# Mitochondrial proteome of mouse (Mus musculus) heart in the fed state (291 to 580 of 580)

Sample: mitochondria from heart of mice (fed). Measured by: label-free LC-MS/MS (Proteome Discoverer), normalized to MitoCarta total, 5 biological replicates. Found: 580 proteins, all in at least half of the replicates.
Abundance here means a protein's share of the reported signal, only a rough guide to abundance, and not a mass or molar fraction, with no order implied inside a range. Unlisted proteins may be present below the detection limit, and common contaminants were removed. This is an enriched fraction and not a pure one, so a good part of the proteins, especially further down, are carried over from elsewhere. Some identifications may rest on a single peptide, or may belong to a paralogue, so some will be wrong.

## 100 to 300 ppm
  Abcb7 — usual location: mitochondrion
  Acaa1a — usual location: peroxisome
  Acsf3 — usual location: mitochondrion
  Endog — usual location: mitochondrion
  Fam136a
  Glod4 — usual location: mitochondrion
  Gstz1 — usual location: cytoplasm
  Iba57 — usual location: mitochondrion
  Ldhd — usual location: mitochondrion
  Lypla1 — usual location: cytoplasm and cell membrane
  Mgst3 — usual location: mitochondrion
  Mrpl23 — usual location: mitochondrion
  Mrrf — usual location: mitochondrion
  Nit2 — usual location: cytoplasm
  Oxsm — usual location: mitochondrion
  Park7 — usual location: cell membrane and cytoplasm
  Plpbp
  Pnpt1 — usual location: cytoplasm and mitochondrion
  Romo1 — usual location: mitochondrion
  Sod1 — usual location: cytoplasm and nucleus
  Spr — usual location: cytoplasm
  Ssbp1 — usual location: mitochondrion

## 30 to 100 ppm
  Acot9 — usual location: mitochondrion
  Adck1 — usual location: mitochondrion
  Agk — usual location: mitochondrion
  Aldh1l2 — usual location: mitochondrion
  Atpaf1 — usual location: mitochondrion
  Bckdk — usual location: mitochondrion
  Bcs1l — usual location: mitochondrion
  Cars2 — usual location: mitochondrion
  Ccdc90b — usual location: mitochondrion
  Chchd2 — usual location: nucleus and mitochondrion
  Chchd4 — usual location: mitochondrion
  Chchd7 — usual location: mitochondrion
  Clpb — usual location: mitochondrion
  Clpx — usual location: mitochondrion
  Cmc2 — usual location: mitochondrion
  Coa3 — usual location: mitochondrion
  Cox20 — usual location: mitochondrion
  Cox7a2l — usual location: mitochondrion
  Cpox — usual location: mitochondrion
  Cyb5b — usual location: mitochondrion
  Cyb5r3 — usual location: endoplasmic reticulum and mitochondrion
  Dap3 — usual location: mitochondrion
  Dbi — usual location: endoplasmic reticulum and Golgi
  Dguok — usual location: mitochondrion and cytoplasm
  Dhodh — usual location: mitochondrion
  Dmac2l — usual location: mitochondrion
  Dnajc11 — usual location: mitochondrion
  Dnajc19 — usual location: mitochondrion
  Ecsit — usual location: cytoplasm and nucleus
  Fam210a — usual location: membrane and mitochondrion
  Fdxr — usual location: mitochondrion
  Fxn — usual location: mitochondrion and cytoplasm
  Gcsh — usual location: mitochondrion
  Gfm2 — usual location: mitochondrion
  Ghitm — usual location: mitochondrion
  Glrx5 — usual location: mitochondrion
  Gpd2 — usual location: mitochondrion
  Gpx4 — usual location: mitochondrion and cytoplasm
  Hccs — usual location: mitochondrion and membrane
  Hint3 — usual location: cytoplasm and nucleus
  Hscb — usual location: cytoplasm and mitochondrion
  Htra2 — usual location: mitochondrion
  Isca1 — usual location: mitochondrion
  Isca2 — usual location: mitochondrion
  Iscu — usual location: mitochondrion
  Lars2 — usual location: mitochondrion
  Lyrm4 — usual location: mitochondrion and nucleus
  Lyrm7 — usual location: mitochondrion
  Mcat — usual location: mitochondrion
  Mcur1 — usual location: mitochondrion
  Micos10 — usual location: mitochondrion
  Mipep — usual location: mitochondrion
  Mix23
  Mmab — usual location: mitochondrion
  Mpst — usual location: cytoplasm and mitochondrion
  Mrpl1 — usual location: mitochondrion
  Mrpl13 — usual location: mitochondrion
  Mrpl15 — usual location: mitochondrion
  Mrpl16 — usual location: mitochondrion
  Mrpl19 — usual location: mitochondrion
  Mrpl22 — usual location: mitochondrion
  Mrpl28 — usual location: mitochondrion
  Mrpl37 — usual location: mitochondrion
  Mrpl39 — usual location: mitochondrion
  Mrpl40 — usual location: mitochondrion
  Mrpl41 — usual location: mitochondrion
  Mrpl44 — usual location: mitochondrion
  Mrpl45 — usual location: mitochondrion
  Mrpl46 — usual location: mitochondrion
  Mrpl48 — usual location: mitochondrion
  Mrpl50 — usual location: mitochondrion
  Mrpl53 — usual location: mitochondrion
  Mrpl55 — usual location: mitochondrion
  Mrpl9 — usual location: mitochondrion
  Mrps15 — usual location: mitochondrion
  Mrps16 — usual location: mitochondrion
  Mrps22 — usual location: mitochondrion
  Mrps23 — usual location: mitochondrion
  Mrps27 — usual location: cytoplasm and mitochondrion
  Mrps28 — usual location: mitochondrion
  Mrps31 — usual location: mitochondrion
  Mrps34 — usual location: mitochondrion
  Mrps7 — usual location: mitochondrion
  Mrps9 — usual location: mitochondrion
  Msra — usual location: mitochondrion and cytoplasm
  Mtarc2 — usual location: mitochondrion and peroxisome
  Mtco1 — usual location: mitochondrion
  Mterf2 — usual location: mitochondrion
  Mtnd1 — usual location: mitochondrion
  Mtnd4 — usual location: mitochondrion
  Nadk2 — usual location: mitochondrion
  Naxe — usual location: mitochondrion and secreted
  Ndufaf1 — usual location: mitochondrion
  Ndufaf2 — usual location: mitochondrion
  Ndufaf3 — usual location: nucleus and mitochondrion
  Ndufaf5 — usual location: mitochondrion
  Nfu1 — usual location: mitochondrion and cytoplasm
  Nlrx1 — usual location: mitochondrion
  Nmnat3 — usual location: mitochondrion
  Nudt8 — usual location: mitochondrion
  Ociad1 — usual location: endosome
  Opa3 — usual location: mitochondrion
  Oxa1l — usual location: mitochondrion
  Pam16 — usual location: mitochondrion
  Pdp1 — usual location: mitochondrion
  Pdpr — usual location: mitochondrion
  Poldip2 — usual location: mitochondrion and nucleus
  Prodh — usual location: mitochondrion
  Ptcd3 — usual location: mitochondrion
  Qrsl1 — usual location: mitochondrion
  Rdh13 — usual location: mitochondrion
  Rexo2 — usual location: mitochondrion and cytoplasm
  Rpl10a — usual location: cytoplasm
  Rps15a — usual location: cytoplasm and nucleus
  Sccpdh
  Sco1 — usual location: mitochondrion
  Sdhaf2 — usual location: mitochondrion
  Sdhd — usual location: mitochondrion
  Slc25a31 — usual location: mitochondrion and membrane
  Slc30a9 — usual location: mitochondrion and nucleus
  Spg7 — usual location: mitochondrion
  Spryd4
  Stoml2 — usual location: cell membrane and mitochondrion
  Suox — usual location: mitochondrion
  Supv3l1 — usual location: nucleus and mitochondrion
  Tars2 — usual location: mitochondrion
  Timm10 — usual location: mitochondrion
  Timm50 — usual location: mitochondrion
  Timm8a1 — usual location: mitochondrion
  Timm8b — usual location: mitochondrion
  Tmem143 — usual location: membrane
  Tmem65 — usual location: cell membrane and mitochondrion
  Tomm22 — usual location: mitochondrion
  Tpi1 — usual location: cytoplasm
  Tst — usual location: mitochondrion
  Uqcc2 — usual location: mitochondrion

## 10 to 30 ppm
  Acyp2
  Bola1 — usual location: mitochondrion
  Cbr2 — usual location: mitochondrion
  Ccdc127
  Ccdc51 — usual location: mitochondrion
  Chchd1 — usual location: mitochondrion and nucleus
  Chchd6 — usual location: mitochondrion
  Cmc1 — usual location: mitochondrion
  Coa6 — usual location: mitochondrion
  Coa7 — usual location: mitochondrion
  Coq10b — usual location: mitochondrion
  Coq4 — usual location: mitochondrion
  Cox19 — usual location: cytoplasm and cytosol
  Cox8b — usual location: mitochondrion
  Cyb5a — usual location: endoplasmic reticulum and microsome membrane
  Cyb5r1 — usual location: membrane
  Dnajc28
  Ears2 — usual location: mitochondrion
  Fars2 — usual location: mitochondrion
  Fis1 — usual location: mitochondrion and peroxisome
  Flad1 — usual location: cytoplasm
  Fmc1 — usual location: mitochondrion
  Gadd45gip1 — usual location: mitochondrion and nucleus
  Gcat — usual location: mitochondrion and nucleus
  Gfer — usual location: mitochondrion
  Glrx2 — usual location: mitochondrion and nucleus
  Gls — usual location: mitochondrion and cytoplasm
  Grsf1 — usual location: mitochondrion
  Guf1 — usual location: mitochondrion
  Hagh — usual location: mitochondrion and cytoplasm
  Hars2 — usual location: mitochondrion
  Hdhd5
  Lactb — usual location: mitochondrion
  Lias — usual location: mitochondrion
  Maip1 — usual location: mitochondrion
  Mars2 — usual location: mitochondrion
  Mrpl10 — usual location: mitochondrion
  Mrpl14 — usual location: mitochondrion
  Mrpl17 — usual location: mitochondrion
  Mrpl18 — usual location: mitochondrion
  Mrpl20 — usual location: mitochondrion
  Mrpl21 — usual location: mitochondrion
  Mrpl24 — usual location: mitochondrion
  Mrpl27 — usual location: mitochondrion
  Mrpl3 — usual location: mitochondrion
  Mrpl38 — usual location: mitochondrion
  Mrpl4 — usual location: mitochondrion
  Mrpl43 — usual location: mitochondrion
  Mrpl47 — usual location: mitochondrion
  Mrpl49 — usual location: mitochondrion
  Mrpl58 — usual location: mitochondrion
  Mrps10 — usual location: mitochondrion
  Mrps11 — usual location: mitochondrion
  Mrps17 — usual location: mitochondrion
  Mrps18a — usual location: mitochondrion
  Mrps18b — usual location: mitochondrion
  Mrps2 — usual location: mitochondrion
  Mrps21 — usual location: mitochondrion
  Mrps25 — usual location: mitochondrion
  Mrps26 — usual location: mitochondrion
  Mrps5 — usual location: mitochondrion
  Mrps6 — usual location: mitochondrion
  mt-Co3 — usual location: mitochondrion
  mt-Nd3 — usual location: mitochondrion
  Mtif2 — usual location: mitochondrion
  Ndufaf6 — usual location: mitochondrion
  Ndufaf7 — usual location: mitochondrion
  Nit1 — usual location: mitochondrion and cytoplasm
  Nt5dc3
  Nubpl — usual location: mitochondrion
  Oma1 — usual location: mitochondrion
  P4hb — usual location: endoplasmic reticulum and melanosome
  Pdha2 — usual location: mitochondrion
  Ppox — usual location: mitochondrion
  Pptc7 — usual location: mitochondrion
  Ptrh2 — usual location: mitochondrion
  Pyurf — usual location: mitochondrion
  Rdh14
  Rhot1 — usual location: mitochondrion
  Sars2 — usual location: mitochondrion
  Sco2 — usual location: mitochondrion
  Sirt3 — usual location: mitochondrion and cytoplasm
  Slc16a1 — usual location: cell membrane and basolateral cell membrane
  Surf1 — usual location: mitochondrion
  Synj2bp — usual location: mitochondrion and cytoplasm
  Tefm — usual location: mitochondrion
  Thnsl1
  Timm10b — usual location: mitochondrion
  Timm23 — usual location: mitochondrion
  Timmdc1 — usual location: mitochondrion
  Tmem11 — usual location: mitochondrion
  Tmlhe — usual location: mitochondrion
  Tomm5 — usual location: mitochondrion
  Trmu — usual location: mitochondrion
  Ucp3 — usual location: mitochondrion
  Uqcc1 — usual location: mitochondrion and cytoplasmic vesicle
  Yars2 — usual location: mitochondrion
  Yme1l1 — usual location: mitochondrion

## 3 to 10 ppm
  Aldh7a1 — usual location: cytoplasm and cytosol
  Chchd5 — usual location: mitochondrion
  Cox7b — usual location: mitochondrion
  Dars2 — usual location: mitochondrion
  Fdx2 — usual location: mitochondrion
  Gatb — usual location: mitochondrion
  Gatc — usual location: mitochondrion
  Gsr — usual location: mitochondrion and cytoplasm
  Mfn2 — usual location: mitochondrion
  Mgst1 — usual location: endoplasmic reticulum and mitochondrion
  Mrpl30 — usual location: mitochondrion
  Mrpl42 — usual location: mitochondrion
  Mrpl57 — usual location: mitochondrion
  Mrps12 — usual location: mitochondrion
  Mrps14 — usual location: mitochondrion
  Ndufaf8 — usual location: mitochondrion
  Ptpmt1 — usual location: mitochondrion
  Sdhaf1 — usual location: mitochondrion
  Sdhaf4 — usual location: mitochondrion
  Uqcc4 — usual location: mitochondrion

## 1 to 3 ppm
  Afg3l1 — usual location: mitochondrion
  Akr1b7 — usual location: cytoplasm
  Cryz — usual location: cytoplasm
  Mcu — usual location: mitochondrion
  Metap1d — usual location: mitochondrion
  Mocs1
  Mrpl52 — usual location: mitochondrion
  Mul1 — usual location: mitochondrion and peroxisome
  Pgam5 — usual location: mitochondrion
  Tamm41 — usual location: mitochondrion
  Wars2 — usual location: mitochondrion

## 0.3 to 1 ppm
  Nudt9 — usual location: mitochondrion
  Pnpla8 — usual location: endoplasmic reticulum and mitochondrion
  Serac1 — usual location: mitochondrion and endoplasmic reticulum